## tcea2, Transcription elongation factor in Danio rerio

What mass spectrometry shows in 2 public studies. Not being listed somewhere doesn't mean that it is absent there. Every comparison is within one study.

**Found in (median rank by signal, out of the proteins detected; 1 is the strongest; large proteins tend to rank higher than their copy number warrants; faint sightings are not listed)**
sperm: #2100 of 4700 (1 study)
PAC2 cells: #4400 of 6400 (1 study)

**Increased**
day 28 (late stationary phase) vs day 4 (early exponential phase) [zebrafish PAC2 embryonic cell line cultured cells]: 1.5-fold (n=3)